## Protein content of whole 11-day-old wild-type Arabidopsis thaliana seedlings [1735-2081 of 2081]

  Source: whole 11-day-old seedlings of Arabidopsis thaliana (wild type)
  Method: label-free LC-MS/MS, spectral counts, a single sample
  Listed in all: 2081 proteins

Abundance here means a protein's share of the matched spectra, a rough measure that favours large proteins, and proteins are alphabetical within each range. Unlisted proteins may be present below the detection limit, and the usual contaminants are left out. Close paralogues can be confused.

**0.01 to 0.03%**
  5FCL 5-formyltetrahydrofolate cyclo-ligase, mitochondrial [Q8L539]
  A0A654EXL8 peptidylprolyl isomerase
  A0A7G2E2Y0 GMP synthase [glutamine-hydrolyzing]
  A0A7G2F7P3 (thale cress) hypothetical protein
  ABCI8 Iron-sulfur cluster assembly SufBD family protein ABCI8, chloroplastic [Q9ZS97]
  ADF2 Actin-depolymerizing factor 2 [Q39251]
  AGD12 ADP-ribosylation factor GTPase-activating protein AGD12 [Q9FVJ3]
  AGD8 Probable ADP-ribosylation factor GTPase-activating protein AGD8 [Q8H100]
  AHP2 Histidine-containing phosphotransfer protein 2 [Q9ZNV8]
  AIP1-2 Actin-interacting protein 1-2 [Q9LV35]
  AIR3 Subtilisin-like protease SBT5.3 [Q9ZSP5]
  ALY2 THO complex subunit 4B [Q8L719]
  ALY3 THO complex subunit 4C [Q94EH8]
  AN1_LOCUS10774 Large ribosomal subunit protein uL1c [A0A654F199]
  AN1_LOCUS22807 Phospholipase/carboxylesterase/thioesterase domain-containing protein [A0A654G2P9]
  AN1_LOCUS23374 MATH domain-containing protein [A0A654G480]
  AN1_LOCUS24443 Prolamin-like domain-containing protein [A0A654G7U9]
  AN1_LOCUS25624 DUF7725 domain-containing protein [A0A654GAV0]
  APP1 Aminopeptidase P1 [F4JQH3]
  ARP4 Actin-related protein 4 [Q84M92]
  At1g02150 Pentatricopeptide repeat-containing protein At1g02150 [Q8LPS6]
  At1g04190 TPR3 [A0A178WLS7]
  At1g06550 3-hydroxyisobutyryl-CoA hydrolase-like protein 5 [Q9SHJ8]
  At1g07360 Zinc finger CCCH domain-containing protein 4 [Q9LNV5]
  At1g07700 Thioredoxin-like 4, chloroplastic [Q9C5C5]
  At1g10590 Nucleic acid-binding, OB-fold-like protein [Q9XIJ0]
  At1g14960 (thale cress) hypothetical protein [A0A178WI56]
  At1g19130 RmlC-like jelly roll fold protein [Q8GYZ3]
  At1g21680 DPP6 N-terminal domain-like protein [Q9XI10]
  At1g22330 RRM domain-containing protein [A0A654EC01]
  At1g23130 Bet v I/Major latex protein domain-containing protein [A0A5S9VMU6]
  At1g30070 Calcyclin-binding protein [F4I4Q9]
  At1g43560 Thioredoxin Y2, chloroplastic [Q8L7S9]
  At1g55160 WAS/WASL-interacting family protein [F4HYQ1]
  At1g56580 (thale cress) hypothetical protein [A0A178WAJ6]
  At1g70570 Anthranilate phosphoribosyltransferase [F4I5H7]
  At1g77060 Carboxyvinyl-carboxyphosphonate phosphorylmutase, chloroplastic [O49290]
  At1g77330 1-aminocyclopropane-1-carboxylate oxidase 5 [Q0WPW4]
  At2g18510 Splicing factor 3B subunit 4 [Q94C63]
  At2g20490 H/ACA ribonucleoprotein complex subunit 3-like protein [Q93XX8]
  At2g23090 Uncharacterized protein At2g23090 [O64818]
  At2g24580 Probable sarcosine oxidase [Q9SJA7]
  At2g25430 Putative clathrin assembly protein At2g25430 [Q8LF20]
  At2g25830 Probable transcriptional regulatory protein At2g25830 [O82314]
  At2g28490 Vicilin-like seed storage protein At2g28490 [Q9SK09]
  At2g33255 Haloacid dehalogenase-like hydrolase domain-containing protein At2g33255 [Q8RYE9]
  At2g35605 (thale cress) hypothetical protein [A0A178VYP2]
  At2g36835 (thale cress) hypothetical protein [A0A178VTC0]
  At2g43610 Endochitinase At2g43610 [O22842]
  At2g44050 6,7-dimethyl-8-ribityllumazine synthase, chloroplastic [O80575]
  At2g44790 Uclacyanin-2 [O80517]
  At3g02900 Low-density receptor-like protein [F4IYH7]
  At3g12800 Peroxisomal 2,4-dienoyl-CoA reductase [(3E)-enoyl-CoA-producing] [Q9LTV6]
  At3g15680 At3g15680 [Q9LW11]
  At3g18410 NADH dehydrogenase [ubiquinone] 1 beta subcomplex subunit 10-B [Q94C12]
  At3g20680 (thale cress) hypothetical protein [A0A384KMG1]
  At3g23300 Probable methyltransferase PMT1 [Q8H118]
  At3g44620 acid phosphatase [F4J355]
  At3g53970 Probable proteasome inhibitor [Q9M330]
  At3g57050 Cystathionine beta-lyase, chloroplastic [P53780]
  At3g62820 Pectinesterase inhibitor domain-containing protein [A0A384KS64]
  At4g00165 Putative lipid-binding protein At4g00165 [Q8RW93]
  At4g13720 Inosine triphosphate pyrophosphatase [Q8L968]
  At4g15390 HSR201 like protein [Q0WLD8]
  At4g20750 NAD(P)-binding Rossmann-fold superfamily protein [A0A1P8B7H4]
  At4g26910 Dihydrolipoyllysine-residue succinyltransferase component of 2-oxoglutarate dehydrogenase complex 2, mitochondrial [Q8H107]
  At4g29120 Probable 3-hydroxyisobutyrate dehydrogenase-like 1, mitochondrial [Q9SZE1]
  At4g32590 2Fe-2S ferredoxin-like superfamily protein [F4JUE0]
  At4g33625 At4g33625 [Q8GXK1]
  At4g34215 Probable carbohydrate esterase At4g34215 [Q8L9J9]
  At4g36750 Probable NAD(P)H dehydrogenase (quinone) FQR1-like 2 [O23207]
  At5g02560 Probable histone H2A.4 [Q9LZ46]
  At5g07340 Calnexin homolog 2 [Q38798]
  At5g08180 H/ACA ribonucleoprotein complex subunit 2-like protein [Q9LEY9]
  At5g13560 At5g13560 [Q8GY46]
  At5g18800 NADH dehydrogenase [ubiquinone] 1 alpha subcomplex subunit 8-B [Q8LGE7]
  At5g24690 Uncharacterized protein At5g24690 [Q0WL68]
  At5g27670 Probable histone H2A.5 [Q94F49]
  At5g38940 Germin-like protein subfamily 1 member 11 [Q9FMA8]
  At5g47030 ATP synthase subunit delta', mitochondrial [Q96252]
  At5g59870 Probable histone H2A.7 [Q9FJE8]
  At5g60460 Protein transport protein Sec61 subunit beta [A0A654GD07]
  At5g64400 (thale cress) hypothetical protein [A0A178UEN0]
  At5g65840 Thioredoxin superfamily protein [Q8L5Y8]
  At5g66720 Probable protein phosphatase 2C 80 [Q9LVQ8]
  AT9943_LOCUS12511 (thale cress) hypothetical protein [A0A7G2EPL2]
  AT9943_LOCUS13360 Pulmonary surfactant-associated protein B [A0A7G2EQK4]
  AT9943_LOCUS13791 (thale cress) hypothetical protein [A0A7G2EVJ2]
  AT9943_LOCUS14073 (thale cress) hypothetical protein [A0A7G2EYR4]
  AT9943_LOCUS15100 (thale cress) hypothetical protein [A0A7G2EYH0]
  AT9943_LOCUS16255 (thale cress) hypothetical protein [A0A7G2EZI5]
  AT9943_LOCUS1829 (thale cress) hypothetical protein [A0A7G2DV10]
  AT9943_LOCUS21613 indole-3-glycerol-phosphate synthase [A0A7G2FGM4]
  AT9943_LOCUS21853 (thale cress) hypothetical protein [A0A7G2FHA0]
  AT9943_LOCUS3095 (thale cress) hypothetical protein [A0A7G2DYR0]
  AT9943_LOCUS5034 (thale cress) hypothetical protein [A0A7G2E565]
  AT9943_LOCUS8299 (thale cress) hypothetical protein [A0A7G2EEZ1]
  ATHX Thioredoxin X, chloroplastic [Q8LD49]
  ATJ2 Chaperone protein dnaJ 2 [P42825]
  ATNPC1-2 Patched family protein [F4JTN1]
  ATTI3 Defensin-like protein 194 [O22867]
  ATTI4 Defensin-like protein 196 [Q8RYE7]
  ATTI6 Defensin-like protein 197 [O22869]
  AXX17_At1g22400 Thioredoxin domain-containing protein [A0A178WFY6]
  AXX17_At1g48980 (thale cress) hypothetical protein [A0A178W6Q7]
  AXX17_At2g03080 DUF2996 family protein [A0A178VV90]
  AXX17_At3g09680 (thale cress) hypothetical protein [A0A384LIF9]
  AXX17_At3g36880 Alpha/beta-Hydrolases superfamily protein [A0A178VKX7]
  AXX17_At3g42170 B12D protein [A0A178V7L9]
  AXX17_At3g52470 TBCC domain-containing protein 1 [A0A178VHF8]
  AXX17_At4g44130 EF-hand domain-containing protein [A0A178V2T0]
  AXX17_At5g13480 Translocon-associated protein subunit beta [A0A178UED6]
  AXX17_At5g14380 (thale cress) hypothetical protein [A0A384L8F9]
  AXX17_At5g15480 NAD(P)-binding domain-containing protein [A0A178UFU4]
  AXX17_At5g33590 W2 domain-containing protein [A0A178UIV8]
  A_IG002N01.4 A_IG002N01.4 protein [O04604]
  BCCP2 Biotin carboxyl carrier protein of acetyl-CoA carboxylase 2, chloroplastic [Q9LLC1]
  BGAL9 Beta-galactosidase 9 [Q9SCV3]
  BGLU42 Beta-glucosidase 42 [Q9FIW4]
  BXL4 Beta-D-xylosidase 4 [Q9FLG1]
  C24_LOCUS17554 HpcH/HpaI aldolase/citrate lyase domain-containing protein [A0A5S9XRS4]
  C24_LOCUS18868 Hydrophobic seed protein domain-containing protein [A0A5S9XUT2]
  C24_LOCUS20537 Cytochrome c oxidase subunit 6a, mitochondrial [A0A5S9Y1S9]
  C24_LOCUS20749 DUF4057 domain-containing protein [A0A5S9Y0I1]
  C24_LOCUS3174 Uncharacterized protein [A0A5S9WHV1]
  C24_LOCUS623 SHSP domain-containing protein [A0A5S9SZ36]
  CAM2 Calmodulin-2 [P0DH97]
  CBSX1 CBS domain-containing protein CBSX1, chloroplastic [O23193]
  CCD1 Carotenoid 9,10(9',10')-cleavage dioxygenase 1 [O65572]
  CCD4 Probable carotenoid cleavage dioxygenase 4, chloroplastic [O49675]
  CCR1 Cinnamoyl-CoA reductase 1 [Q9S9N9]
  CDKA-1 Cyclin-dependent kinase A-1 [P24100]
  CEP2 KDEL-tailed cysteine endopeptidase CEP2 [Q9STL4]
  CHL Chloroplastic lipocalin [Q9STS7]
  CKS1 Cyclin-dependent kinases regulatory subunit 1 [O23249]
  CLB Calcium-dependent lipid-binding protein [Q9LEX1]
  clpP1 Chloroplastic ATP-dependent Clp protease proteolytic subunit 1 [P56772]
  CML14 Probable calcium-binding protein CML14 [Q8VZ50]
  COR15A Protein COLD-REGULATED 15A, chloroplastic [Q42512]
  CPK9 Calcium-dependent protein kinase 9 [Q38868]
  CRR9 At4g21445 [Q8W1B3]
  CRWN1 Protein CROWDED NUCLEI 1 [F4HRT5]
  CSE Caffeoylshikimate esterase [Q9C942]
  CUTA Protein CutA, chloroplastic [P93009]
  CWLP Cell wall-plasma membrane linker protein [A0A1I9LSA3]
  CXE13 Probable carboxylesterase 13 [Q9SMM9]
  CYC1-1 Cytochrome c1 1, heme protein, mitochondrial [Q9LK29]
  CYCLASE2 Cyclase-like protein 2 [Q94JT5]
  CYP18-2 Peptidyl-prolyl cis-trans isomerase CYP18-2 [Q9SIH1]
  CYP19-2 Peptidyl-prolyl cis-trans isomerase CYP19-2 [Q9SKQ0]
  CYP26-2 Peptidyl-prolyl cis-trans isomerase CYP26-2, chloroplastic [F4HTT6]
  CYS4 Cysteine proteinase inhibitor 4 [Q84WT8]
  CYSD1 Bifunctional L-3-cyanoalanine synthase/cysteine synthase D1 [Q9S6Z7]
  CYTC-1 Cytochrome c-1 [O23138]
  DAAT D-amino-acid transaminase, chloroplastic [Q8L493]
  DHDPS1 4-hydroxy-tetrahydrodipicolinate synthase 1, chloroplastic [Q9LZX6]
  DIR13 Dirigent protein 13 [Q9T017]
  DL3505W At4g14930 [Q8LAM2]
  DPE2 4-alpha-glucanotransferase DPE2 [Q8RXD9]
  DRG3 Developmentally-regulated G-protein 3 [Q9SVA6]
  DRP1E Phragmoplastin DRP1E [Q9FNX5]
  DSP4 Phosphoglucan phosphatase DSP4, chloroplastic [Q9FEB5]
  ECR Very-long-chain enoyl-CoA reductase [Q9M2U2]
  EIF4G Eukaryotic translation initiation factor 4G [Q76E23]
  EML Embryogenesis-like protein [Q9M9H3]
  ENO3 Cytosolic enolase 3 [Q9ZW34]
  ERF1-1 Eukaryotic peptide chain release factor subunit 1-1 [Q39097]
  ERF1-3 Eukaryotic peptide chain release factor subunit 1-3 [P35614]
  EXLA1 Expansin-like A1 [Q9LZT4]
  EXPA3 Expansin-A3 [O80932]
  extA Bifunctional inhibitor/lipid-transfer protein/seed storage 2S albumin superfamily protein [Q39100]
  F28K20.9 F28K20.9 protein [Q9SA09]
  F3L24.22 F3L24.22 protein [Q9SR28]
  F5K20_280 At3g53980 [Q9M329]
  FAHD1 Oxaloacetate tautomerase FAHD1, mitochondrial [Q93ZE5]
  FDC2 Ferredoxin C 2, chloroplastic [Q9C7Y4]
  FKBP20-2 Peptidyl-prolyl cis-trans isomerase FKBP20-2, chloroplastic [Q0WRJ7]
  FLA8 Fasciclin-like arabinogalactan protein 8 [O22126]
  FTSH8 ATP-dependent zinc metalloprotease FTSH 8, chloroplastic [Q8W585]
  GAE6 UDP-glucuronate 4-epimerase 6 [Q9LIS3]
  GASA1 Gibberellin-regulated protein 1 [P46689]
  GASA14 Gibberellin-regulated protein 14 [Q9LFR3]
  GATC Glutamyl-tRNA(Gln) amidotransferase subunit C, chloroplastic/mitochondrial [F4JV80]
  GDPD5 Glycerophosphodiester phosphodiesterase GDPD5 [Q9C907]
  GFA2 Chaperone protein dnaJ GFA2, mitochondrial [Q8GWW8]
  GGT1 Glutathione hydrolase 1 [Q8VYW6]
  GLDH L-galactono-1,4-lactone dehydrogenase, mitochondrial [Q9SU56]
  GLT1 Glutamate synthase 1 [NADH], chloroplastic [Q9LV03]
  GLXI-LIKE At5g57040 [Q9LTR8]
  GRXS14 Monothiol glutaredoxin-S14, chloroplastic [Q84Y95]
  GSTU25 Glutathione S-transferase U25 [Q9SHH7]
  HEXO1 Beta-hexosaminidase 1 [A7WM73]
  HIPP25 Heavy metal-associated isoprenylated plant protein 25 [O49613]
  HIPP26 Heavy metal-associated isoprenylated plant protein 26 [Q9SZN7]
  HISN2 Histidine biosynthesis bifunctional protein hisIE, chloroplastic [O82768]
  HISN7 Bifunctional phosphatase IMPL2, chloroplastic [Q6NPM8]
  HMGB4 High mobility group B protein 4 [Q42344]
  HSP70-17 Heat shock 70 kDa protein 17 [F4JMJ1]
  HTH Protein HOTHEAD [Q9S746]
  IBI1 Aspartate--tRNA ligase 2, cytoplasmic [Q9M084]
  IDH6 Isocitrate dehydrogenase [NAD] catalytic subunit 6, mitochondrial [Q8LG77]
  IF3-4 Translation initiation factor IF3-4, chloroplastic [Q94B52]
  IGMT1 Indole glucosinolate O-methyltransferase 1 [Q9LPU5]
  IQD32 Protein IQ-DOMAIN 32 [Q9FXI5]
  KAS2 3-oxoacyl-[acyl-carrier-protein] synthase II, chloroplastic [Q9C9P4]
  KAT1 3-ketoacyl-CoA thiolase 1, peroxisomal [Q8LF48]
  KDSB 3-deoxy-manno-octulosonate cytidylyltransferase, mitochondrial [Q9C920]
  LACS4 Long chain acyl-CoA synthetase 4 [Q9T0A0]
  LEA14 Probable desiccation-related protein LEA14 [O03983]
  LIL3.2 Light-harvesting complex-like protein 3 isotype 2, chloroplastic [Q6NKS4]
  LQY1 Protein disulfide-isomerase LQY1, chloroplastic [Q8GSJ6]
  LSF2 Phosphoglucan phosphatase LSF2, chloroplastic [Q9SRK5]
  LTD Protein LHCP TRANSLOCATION DEFECT [Q8VY88]
  LTP1 Non-specific lipid-transfer protein 1 [Q42589]
  LTP3 Non-specific lipid-transfer protein 3 [Q9LLR7]
  LTP6 Non-specific lipid-transfer protein 6 [Q9LDB4]
  LTPG22 Non-specific lipid transfer protein GPI-anchored 22 [Q9M2G1]
  LTPG6 Non-specific lipid transfer protein GPI-anchored 6 [F4I082]
  MAGO Protein mago nashi homolog [O23676]
  MBF1C Multiprotein-bridging factor 1c [Q9LV58]
  MBG8.21 AT5g54940/MBG8_21 [Q9FFT6]
  MES2 Methylesterase 2 [O80476]
  MNB8.2 At5g52960 [Q9LVV6]
  MORF9 Multiple organellar RNA editing factor 9, chloroplastic [Q9LPZ1]
  MSBP2 Membrane steroid-binding protein 2 [Q9M2Z4]
  MSRB1 Peptide methionine sulfoxide reductase B1, chloroplastic [Q9C8M2]
  MUSE7 28 kDa heat/acid-stable phosphoprotein-like protein [Q9FNM0]
  MVP1 Inactive GDSL esterase/lipase-like protein 25 [Q7XA74]
  NDB2 External alternative NAD(P)H-ubiquinone oxidoreductase B2, mitochondrial [Q94BV7]
  NFS2 Cysteine desulfurase 1, chloroplastic [Q93WX6]
  NIT3 Nitrilase 3 [P46010]
  NOP5-2 Probable nucleolar protein 5-2 [Q9MAB3]
  NTF2B Nuclear transport factor 2B [Q9C7F5]
  NUCL1 Nucleolin 1 [Q9FVQ1]
  NUDT16 Nudix hydrolase 16, mitochondrial [Q9LHK1]
  NUP98A Nuclear pore complex protein NUP98A [Q8RY25]
  OEP162 Outer envelope pore protein 16-2, chloroplastic [Q0WMZ5]
  OEP21B Outer envelope pore protein 21B, chloroplastic [Q9FPG2]
  OPR3 12-oxophytodienoate reductase 3 [Q9FUP0]
  OST1B Dolichyl-diphosphooligosaccharide--protein glycosyltransferase subunit 1B [Q9ZUA0]
  OVA4 Tryptophan--tRNA ligase, chloroplastic/mitochondrial [Q8RXE9]
  P4H4 Probable prolyl 4-hydroxylase 4 [Q8LAN3]
  P4H5 Prolyl 4-hydroxylase 5 [Q24JN5]
  P58IPK DnaJ protein P58IPK homolog [Q9LYW9]
  PAB Protein IN CHLOROPLAST ATPASE BIOGENESIS, chloroplastic [Q94JY0]
  PABN1 Polyadenylate-binding protein 1 [Q93VI4]
  PAE2 Proteasome subunit alpha type-5-B [Q42134]
  PBC1 Proteasome subunit beta type-3-A [Q9XI05]
  PBP2 PYK10-binding protein 2 [O04313]
  PCAP2 Plasma membrane-associated cation-binding protein 2 [Q9LU05]
  PDIL1-3 Protein disulfide isomerase-like 1-3 [Q8VX13]
  PDIL5-2 Protein disulfide-isomerase 5-2 [Q94F09]
  PER17 Peroxidase 17 [Q9SJZ2]
  PER21 Peroxidase 21 [Q42580]
  PER71 Peroxidase 71 [Q43387]
  PER72 Peroxidase 72 [Q9FJZ9]
  PFD4 Prefoldin subunit 4 [Q9M4B5]
  PFD5 Prefoldin subunit 5 [P57742]
  PFP-BETA2 Pyrophosphate--fructose 6-phosphate 1-phosphotransferase subunit beta 2 [F4JGR5]
  PHB1 Prohibitin-1, mitochondrial [O49460]
  PIFI Protein POST-ILLUMINATION CHLOROPHYLL FLUORESCENCE INCREASE, chloroplastic [Q9LVZ5]
  PLP1 Patatin-like protein 1 [O23179]
  PPA5 Soluble inorganic pyrophosphatase 5 [O82597]
  PPC3 Phosphoenolpyruvate carboxylase 3 [Q84VW9]
  PPC4-2 Probable protein phosphatase 2C 21 [O81716]
  PPD2 PsbP domain-containing protein 2, chloroplastic [Q8VY52]
  PRP19B Pre-mRNA-processing factor 19 homolog 2 [O22785]
  PRP39-1 Pre-mRNA-processing factor 39-1 [Q93ZR3]
  PSAG Photosystem I reaction center subunit V, chloroplastic [Q9S7N7]
  PSB28 Photosystem II reaction center PSB28 protein, chloroplastic [Q8W0Y8]
  PSRP5 Large ribosomal subunit protein cL37 [Q9LER7]
  PTI11 PTI1-like tyrosine-protein kinase 1 [Q8H1G6]
  PUR7 Phosphoribosylaminoimidazole-succinocarboxamide synthase, chloroplastic [P38025]
  PUX10 Plant UBX domain-containing protein 10 [Q9M0N1]
  PUX5 Plant UBX domain-containing protein 5 [Q7Y175]
  PYD2 Dihydropyrimidinase [Q9FMP3]
  PYR1 Abscisic acid receptor PYR1 [O49686]
  PYRD Dihydroorotate dehydrogenase (quinone), mitochondrial [P32746]
  Q8RWB6 Putative serine protease-like protein
  QPT Nicotinate-nucleotide pyrophosphorylase [carboxylating], chloroplastic [Q9ZU32]
  RABB1C Ras-related protein RABB1c [P92963]
  RAF1.2 Rubisco accumulation factor 1.2, chloroplastic [Q9SR19]
  RBP47B Polyadenylate-binding protein RBP47B [Q0WW84]
  RBSK Ribokinase [A1A6H3]
  RER1B Protein RER1B [O48671]
  RH53 DEAD-box ATP-dependent RNA helicase 53, mitochondrial [Q9LUW5]
  RH8 DEAD-box ATP-dependent RNA helicase 8 [Q8RXK6]
  RPL10C Large ribosomal subunit protein uL16x [Q93W22]
  RPL13AD Large ribosomal subunit protein uL13w [Q9FKC0]
  RPL14A Large ribosomal subunit protein eL14z [Q9SIM4]
  RPL19B Large ribosomal subunit protein eL19z [Q9LUQ6]
  RPL34B Large ribosomal subunit protein eL34y [Q9FE65]
  RPL35AB Large ribosomal subunit protein eL33z [Q9FZH0]
  RPL7AB Large ribosomal subunit protein eL8y [Q9LZH9]
  RPL9D Large ribosomal subunit protein uL6x [Q9SZX9]
  RPN6 26S proteasome non-ATPase regulatory subunit 11 homolog [Q9LP45]
  rps11 Small ribosomal subunit protein uS11c [P56802]
  rps14 Small ribosomal subunit protein uS14c [P56804]
  RPS16B Small ribosomal subunit protein uS9y [Q9M8X9]
  RPS20B Small ribosomal subunit protein uS10y [Q9STY6]
  RPS26C Small ribosomal subunit protein eS26x [Q9LYK9]
  RPS6 Small ribosomal subunit protein bS6c [Q8VY91]
  RPS9M Small ribosomal subunit protein uS9m [Q8L6Z4]
  RTNLB3 Reticulon-like protein B3 [Q9SH59]
  RUB2 Ubiquitin-NEDD8-like protein RUB2 [Q8RUC6]
  RZ1C Glycine-rich RNA-binding protein RZ1C [Q8RWN5]
  SAMC1 S-adenosylmethionine carrier 1, chloroplastic/mitochondrial [Q94AG6]
  SBT3.13 Subtilisin-like protease SBT3.13 [Q8GUK4]
  SDF2 Stromal cell-derived factor 2-like protein [Q93ZE8]
  SDR1 (+)-neomenthol dehydrogenase [Q9M2E2]
  SKIP SNW/SKI-interacting protein [O80653]
  SLY1 SEC1 family transport protein SLY1 [Q9SL48]
  SMD3B Small nuclear ribonucleoprotein SmD3b [Q9LM92]
  SNX2A Sorting nexin 2A [Q8L5Z7]
  SOQ1 Protein SUPPRESSOR OF QUENCHING 1, chloroplastic [Q8VZ10]
  SPS1 Sucrose-phosphate synthase 1 [Q94BT0]
  SQD2 Sulfoquinovosyl transferase SQD2 [Q8S4F6]
  SRK2G Serine/threonine-protein kinase SRK2G [P43292]
  SRP19 Signal recognition particle 19 kDa protein [Q943Z6]
  STN7 Serine/threonine-protein kinase STN7, chloroplastic [Q9S713]
  STR18 Thiosulfate sulfurtransferase 18 [Q9FKW8]
  STR2 Thiosulfate/3-mercaptopyruvate sulfurtransferase 2 [Q24JL3]
  SUMO1 Small ubiquitin-related modifier 1 [P55852]
  SYNO Asparagine--tRNA ligase, chloroplastic/mitochondrial [O48593]
  T19F6.7 T19F6.7 protein [O22978]
  T1B9.26 PPPDE putative thiol peptidase family protein [Q9SFT9]
  TATB Sec-independent protein translocase protein TATB, chloroplastic [Q9XH75]
  TGG4 Myrosinase 4 [Q8GRX1]
  TIF4A-2 Eukaryotic initiation factor 4A-2 [P41377]
  TIM10 Mitochondrial import inner membrane translocase subunit TIM10 [Q9ZW33]
  TIM17-2 Mitochondrial import inner membrane translocase subunit TIM17-2 [Q9SP35]
  TOL2 TOM1-like protein 2 [Q9LNC6]
  TPT Triose phosphate/phosphate translocator TPT, chloroplastic [Q9ZSR7]
  TRM112A Multifunctional methyltransferase subunit TRM112 homolog A [Q8LFJ5]
  TS2 Threonine synthase 2, chloroplastic [Q9SSP5]
  TUBB9 Tubulin beta-9 chain [P29517]
  UBC8 Ubiquitin-conjugating enzyme E2 8 [P35131]
  UCH3 Ubiquitin carboxyl-terminal hydrolase 3 [Q8GWE1]
  UGT74C1 UDP-glycosyltransferase 74C1 [Q9SKC1]
  UGT75D1 UDP-glycosyltransferase 75D1 [O23406]
  UGT88A1 UDP-glycosyltransferase 88A1 [Q9LK73]
  VHA-E3 V-type proton ATPase subunit E3 [P0CAN7]
  VIP1 Transcription factor VIP1 [Q9MA75]
  WDL5 Protein WVD2-like 5 [Q94C48]
  WHY1 Single-stranded DNA-binding protein WHY1, chloroplastic [Q9M9S3]
  XCP2 Cysteine protease XCP2 [Q9LM66]
  XCT Protein XAP5 CIRCADIAN TIMEKEEPER [Q8H110]